## rpl5a – Large ribosomal subunit protein uL18 in Danio rerio

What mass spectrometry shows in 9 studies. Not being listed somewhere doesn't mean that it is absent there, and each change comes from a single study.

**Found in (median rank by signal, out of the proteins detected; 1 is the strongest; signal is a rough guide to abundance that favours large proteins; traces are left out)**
larval trunk; #240 of 5700 (1 study)
liver; #840 of 5200 (1 study)
larva; #560 of 1300 (1 study)
PAC2 cells; #1800 of 6400 (1 study)
endothelial cells; #1200 of 2000 (1 study)
ventricle; #2800 of 5000 (1 study)
atrium; #2900 of 5300 (1 study)
sperm; #3100 of 4700 (1 study)

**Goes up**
whole eyes of adult zebrafish; bbs1 knockout vs wild type: quantified only in bbs1 knockout (n=4)

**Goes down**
zebrafish PAC2 embryonic cell line cultured cells; day 28 (late stationary phase) vs day 4 (early exponential phase): 1.7-fold (n=3)

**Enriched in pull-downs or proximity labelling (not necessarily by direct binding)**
BONCAT (DBCO-agarose click) pull-downs from whole zebrafish larvae; AHA-labeled (4 mM, 48 h) vs unlabeled control: quantified only in AHA 48 h (n=3)